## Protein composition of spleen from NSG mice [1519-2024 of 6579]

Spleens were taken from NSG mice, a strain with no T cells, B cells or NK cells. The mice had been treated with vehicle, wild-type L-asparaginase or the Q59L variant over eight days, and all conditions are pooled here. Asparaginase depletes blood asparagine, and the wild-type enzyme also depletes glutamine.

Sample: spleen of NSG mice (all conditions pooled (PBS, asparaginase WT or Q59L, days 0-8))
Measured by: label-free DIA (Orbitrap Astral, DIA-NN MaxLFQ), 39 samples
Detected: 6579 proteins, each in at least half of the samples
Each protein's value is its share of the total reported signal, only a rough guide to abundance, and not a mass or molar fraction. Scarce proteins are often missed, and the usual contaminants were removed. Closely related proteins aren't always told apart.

Rank	Gene name	Abundance (ppm)
1519	Rbm25	110
1520	Spcs2	110
1521	Abat	110
1522	Gns	110
1523	Sec23a	110
1524	Alas2	110
1525	Bcam	110
1526	Srsf4	110
1527	Enoph1	110
1528	Agfg1	110
1529	Rad23a	100
1530	Rpl36a	100
1531	Abhd14b	100
1532	Vac14	100
1533	Acsl5	100
1534	Tm9sf4	100
1535	Tm9sf1	100
1536	Usp10	100
1537	Basp1	100
1538	Adh5	100
1539	Stxbp3	100
1540	Nt5c2	100
1541	Add2	100
1542	Irgm1	100
1543	Nherf1	100
1544	Rpa2	100
1545	U2af1	100
1546	Prkcsh	100
1547	Apoa4	100
1548	Coa3	100
1549	Crat	100
1550	Rbbp4	100
1551	Arhgef7	100
1552	Atp2b4	100
1553	Ubr4	100
1554	Krt19	100
1555	Gps1	100
1556	Tst	100
1557	Ago1	100
1558	Ggt5	100
1559	Cul1	100
1560	Eif2a	100
1561	Tk1	100
1562	Gnaq	100
1563	Nnt	100
1564	Lap3	100
1565	Cygb	100
1566	Uap1	100
1567	Tsc22d4	100
1568	Ppox	100
1569	Serpina1d	100
1570	Cops4	100
1571	Tuba8	100
1572	Lamtor3	100
1573	Ctnnbl1	100
1574	Thumpd1	100
1575	Drg2	100
1576	Sptbn2	100
1577	Nop58	100
1578	Appl1	100
1579	Ppp6r3	100
1580	Eif4g3	100
1581	Casp1	100
1582	Cnp	100
1583	Gatd3	100
1584	Uchl3	100
1585	Pla2g4a	100
1586	Hmbs	100
1587	Rraga	100
1588	Naxe	100
1589	Fgr	100
1590	Dnajc13	100
1591	Prkcd	100
1592	Srsf10	100
1593	Sh3bgrl2	100
1594	Ddx23	100
1595	Klc2	100
1596	Pcyox1	100
1597	Abcb10	100
1598	Glrx	100
1599	Ddx49	100
1600	Emc1	100
1601	Asl	100
1602	Lman1	100
1603	Pgm2l1	100
1604	Aldh3a2	100
1605	Rcsd1	99
1606	Znf574	99
1607	Ccar2	99
1608	Chordc1	99
1609	Ppp3ca	99
1610	Sec24b	99
1611	Nck1	99
1612	Was	99
1613	Chd4	99
1614	Rbm12	99
1615	Ckap4	99
1616	Ppm1g	99
1617	Nmt1	99
1618	Cdc42bpa	99
1619	Gucy1a1	99
1620	Sugt1	98
1621	Hmox2	98
1622	Tmem109	98
1623	Acot9	98
1624	Rp2	98
1625	Nudt19	98
1626	Magohb	98
1627	Rab3gap1	98
1628	Prpsap2	98
1629	Abi1	98
1630	Prpsap1	98
1631	Ddx42	98
1632	U2surp	98
1633	Col6a5	97
1634	Fth1	97
1635	Prcp	97
1636	Commd2	97
1637	Son	97
1638	Ppp1cc	97
1639	Txndc9	97
1640	Alox5ap	97
1641	Arhgap17	97
1642	Csnk1a1	97
1643	Akr7a2	97
1644	Mtrex	97
1645	Gm14399	97
1646	Nudt2	96
1647	Srp72	96
1648	Fnbp1	96
1649	Atg7	96
1650	Hspa12a	96
1651	Nup205	96
1652	Manba	96
1653	Rbm38	96
1654	Srsf5	96
1655	Atad3a	96
1656	Nrdc	96
1657	Pdcd10	96
1658	Trim3	96
1659	Prim2	96
1660	Slc14a1	96
1661	Xpo4	96
1662	Oxsr1	95
1663	Ppt1	95
1664	Tmem11	95
1665	Nxn	95
1666	Eipr1	95
1667	Ccdc93	95
1668	Fbln5	95
1669	Dpm1	95
1670	Pnkp	95
1671	Crk	95
1672	Anpep	95
1673	Acyp2	95
1674	G3bp2	95
1675	Sec23b	95
1676	Stoml2	95
1677	Stat3	94
1678	Pcca	94
1679	Alyref	94
1680	Uqcr10	94
1681	Tnks1bp1	94
1682	Stt3b	94
1683	Tap1	94
1684	Stk3	94
1685	Rps5	94
1686	Psmd9	93
1687	Ormdl2	93
1688	Ap2s1	93
1689	Cog6	93
1690	Cpsf3	93
1691	Hnrnpll	93
1692	Osbp	93
1693	Ado	93
1694	Rer1	93
1695	Ero1a	93
1696	Ecpas	93
1697	Sf3a3	93
1698	Kel	93
1699	Dtymk	92
1700	Daam1	92
1701	Ncapd2	92
1702	Bag2	92
1703	Cutc	92
1704	Czib	92
1705	Gcdh	92
1706	Stim1	92
1707	Araf	92
1708	Asrgl1	92
1709	Nt5e	92
1710	Parvb	92
1711	Ist1	92
1712	Tbc1d13	92
1713	Faf2	92
1714	Man2b1	92
1715	Atg3	92
1716	Cul5	92
1717	Mtnd1	92
1718	Exoc7	92
1719	Me1	92
1720	Bpnt1	92
1721	Acin1	92
1722	Mmp9	92
1723	Wbp2	92
1724	Efr3a	91
1725	Rtl1	91
1726	Dock8	91
1727	Ndufc2	91
1728	Lamtor1	91
1729	Elob	91
1730	Guk1	91
1731	Hspbp1	91
1732	Adgre1	91
1733	Tmt1a	91
1734	Dcxr	91
1735	Gtf2i	91
1736	Pycr3	90
1737	Smurf1	90
1738	Scly	90
1739	Atp6v1g1	90
1740	Atp6v1c1	90
1741	Ndufb4	90
1742	Cdk4	90
1743	Ndrg3	90
1744	Glg1	90
1745	Cfb	90
1746	Emilin1	90
1747	Arhgap45	90
1748	Pc	90
1749	Clns1a	89
1750	Tcerg1	89
1751	Ldhb	89
1752	Rpp30	89
1753	Trappc3	89
1754	Nceh1	89
1755	Eif1ax	89
1756	Gnpda2	89
1757	Csnk2a2	89
1758	Sytl4	89
1759	Hmgb3	89
1760	Rnmt	89
1761	Rlig1	89
1762	Pabpn1	89
1763	Rcn3	88
1764	Dysf	88
1765	Gfpt1	88
1766	Dnajc9	88
1767	Col12a1	88
1768	Hdac2	88
1769	Uba5	88
1770	Trnt1	88
1771	Tm9sf2	88
1772	Snx27	88
1773	Mcu	88
1774	Kif13b	88
1775	Ppp1r12a	88
1776	Snrpb	88
1777	Mboat7	88
1778	Opa1	88
1779	Acad9	88
1780	Myef2	88
1781	Grpel1	88
1782	Cd74	88
1783	Pik3r1	88
1784	Wdr7	88
1785	Mmrn1	88
1786	Myg1	88
1787	Sord	88
1788	Myo6	88
1789	Edc3	88
1790	Apoh	87
1791	Prpf6	87
1792	Ugdh	87
1793	Aoc3	87
1794	Ptgr2	87
1795	Arhgap29	87
1796	Napg	87
1797	Mcam	87
1798	Noc4l	87
1799	Hdgfl3	87
1800	Tmem33	87
1801	Dpp4	87
1802	Bud31	87
1803	Chm	87
1804	Nmi	87
1805	Pcnp	86
1806	Clybl	86
1807	Ccdc22	86
1808	Nomo1	86
1809	Gaa	86
1810	Add3	86
1811	Stk24	86
1812	Vps35l	86
1813	Psip1	86
1814	Bckdha	86
1815	Cul2	86
1816	Pdlim2	86
1817	Stat5a	86
1818	Xpo5	86
1819	Cisd1	86
1820	Kif2a	86
1821	Sema4a	86
1822	Ndufv1	86
1823	Mmut	85
1824	Hspa4l	85
1825	Pira12	85
1826	Ppt2	85
1827	F5	85
1828	Eml4	85
1829	Ppm1a	85
1830	Cops6	85
1831	Psph	85
1832	Entpd1	85
1833	Xrcc5	85
1834	Serpinf2	85
1835	Rdh11	85
1836	Pals2	85
1837	Ppm1f	85
1838	Sorbs1	84
1839	Rabepk	84
1840	Synj1	84
1841	Ankfy1	84
1842	Atp1a2	84
1843	Timm44	84
1844	Ppat	84
1845	Cpa3	84
1846	Q8C3W1	84
1847	Tyms	84
1848	Prune1	84
1849	Ppih	84
1850	Scamp3	84
1851	Smg1	84
1852	Gbe1	84
1853	Ganc	84
1854	Tmem65	84
1855	Usp39	84
1856	Wnk1	84
1857	Casp6	84
1858	Larp4b	84
1859	Tomm34	83
1860	Apool	83
1861	F11r	83
1862	Ppp2r5a	83
1863	Pakap	83
1864	Myo1b	83
1865	Ehd3	83
1866	Serping1	83
1867	Anks1b	83
1868	Arhgap25	83
1869	Stat5b	83
1870	Dck	83
1871	Ciapin1	83
1872	Slk	83
1873	Flot2	83
1874	Tmem35a	83
1875	Ripk1	83
1876	Iqgap2	83
1877	Plxnb2	83
1878	Smc3	83
1879	Emd	83
1880	Sephs1	82
1881	Uchl1	82
1882	Sumo1	82
1883	Mxra8	82
1884	Dnaja1	82
1885	Tbxas1	82
1886	Eif2b3	82
1887	Pi4ka	82
1888	Dnaja3	82
1889	Srp14	82
1890	Atp6v1d	82
1891	Itih2	82
1892	Hdac6	82
1893	Ap1s1	82
1894	Metap1	82
1895	Pls1	82
1896	Rhoa	82
1897	Hspa14	82
1898	Pfdn1	82
1899	Isyna1	82
1900	Mtmr9	82
1901	Pnpla2	82
1902	Dlg1	81
1903	Apoa2	81
1904	Stard10	81
1905	Kgd4	81
1906	Wipf1	81
1907	Fdxr	81
1908	Hpgds	81
1909	Chchd2	81
1910	Soat1	81
1911	Hagh	81
1912	Myo1e	81
1913	Tiprl	81
1914	Cd38	81
1915	Ctdp1	81
1916	Timp3	81
1917	Ap3s1	81
1918	Exoc3	81
1919	Gstk1	81
1920	Fv4	81
1921	Usp4	80
1922	Prpf4	80
1923	Aldh1b1	80
1924	Scarb2	80
1925	Sec23ip	80
1926	Psmd4	80
1927	Nif3l1	80
1928	Snrnp40	80
1929	Mpi	80
1930	Mrto4	80
1931	Mtx1	80
1932	Naip1	80
1933	Ybx3	80
1934	Ndufs8	80
1935	Uba6	80
1936	Ptp4a2	80
1937	Ecm1	80
1938	Skap2	80
1939	Nckap1	80
1940	Emc2	79
1941	Xrn2	79
1942	Ap3m1	79
1943	Pin1	79
1944	Prmt5	79
1945	Purb	79
1946	Prkra	79
1947	Scfd1	79
1948	RtcA	79
1949	Fcgr4	79
1950	Tbrg4	79
1951	Pde5a	79
1952	Thoc2	79
1953	Eea1	79
1954	Rab4b	79
1955	Epn1	79
1956	Ogt	79
1957	Cluh	79
1958	Snx12	79
1959	Hrg	79
1960	Pola1	78
1961	Smarca5	78
1962	Gphn	78
1963	Endog	78
1964	Tpd52	78
1965	Pgrmc1	78
1966	Smu1	78
1967	Srsf2	78
1968	Top1	78
1969	Hars2	78
1970	Dcaf8	78
1971	Nup50	78
1972	Prxl2a	78
1973	Arfip1	78
1974	Fyn	78
1975	Golgb1	78
1976	Acot13	78
1977	Ptprj	78
1978	Ube2j1	78
1979	Gpld1	78
1980	Cc2d1b	78
1981	Hs1bp3	78
1982	Dennd10	78
1983	Arid2	78
1984	Vti1b	78
1985	Pold2	78
1986	Poglut3	78
1987	Rragc	78
1988	Nlrx1	78
1989	Luc7l3	77
1990	Wdr36	77
1991	Fmr1	77
1992	Smap1	77
1993	Nsfl1c	77
1994	Myh10	77
1995	Ncln	77
1996	Serpinc1	77
1997	Gmpr	77
1998	Rbpms2	77
1999	Apmap	77
2000	Nln	77
2001	Rabgap1	77
2002	Pitpnb	77
2003	Septin2	77
2004	Pih1d1	77
2005	Nrm	77
2006	Arl2	77
2007	Msh6	77
2008	Mavs	77
2009	Lrrc25	77
2010	H3-5/H3c1/H3c2/…	77
2011	Agpat3	77
2012	Cdk11b	77
2013	Adi1	76
2014	Osgep	76
2015	Abcg2	76
2016	Ppp6c	76
2017	Utrn	76
2018	Mindy1	76
2019	Rhog	76
2020	Polr2b	76
2021	Rsad2	76
2022	Pdap1	76
2023	Axl	76
2024	Dnttip1	76